Free amino acids in Staphylococcus aureus nos complemented strain versus nos mutant

A Staphylococcus aureus nos mutant, lacking the bacterial nitric oxide synthase, was compared with the same mutant complemented with nos. Both were grown for 4 hours in tryptic soy broth lacking dextrose, and intracellular amino acids were measured by targeted LC-MS/MS. Complementation tests whether mutant phenotypes stem from loss of nos.

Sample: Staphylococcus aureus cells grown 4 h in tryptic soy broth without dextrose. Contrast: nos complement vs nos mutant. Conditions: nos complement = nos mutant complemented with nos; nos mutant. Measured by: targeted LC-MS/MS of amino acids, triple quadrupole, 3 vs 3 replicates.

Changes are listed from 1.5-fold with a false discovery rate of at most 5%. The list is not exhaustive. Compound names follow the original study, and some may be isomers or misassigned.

Of 19 compounds tested, 7 were higher and 1 lower in “nos complement” than in “nos mutant”.

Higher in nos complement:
{"name": "Glutamine", "factor": "5.5x", "replicates_agreeing": "3/3"}
{"name": "Glutamic acid", "factor": "2.6x", "replicates_agreeing": "3/3"}
{"name": "Leucine", "factor": "2x", "replicates_agreeing": "3/3"}
{"name": "Arginine", "factor": "2x", "replicates_agreeing": "3/3"}
{"name": "Valine", "factor": "2x", "replicates_agreeing": "3/3"}
{"name": "Isoleucine", "factor": "1.8x", "replicates_agreeing": "3/3"}
{"name": "Ornithine", "factor": "1.7x", "replicates_agreeing": "3/3"}

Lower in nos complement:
{"molecule": "Citrulline", "factor": "1.9x", "replicates_agreeing": "3/3"}

Restoring nos raises glutamine most strongly, along with glutamate, the branched-chain amino acids, arginine and ornithine. Citrulline falls.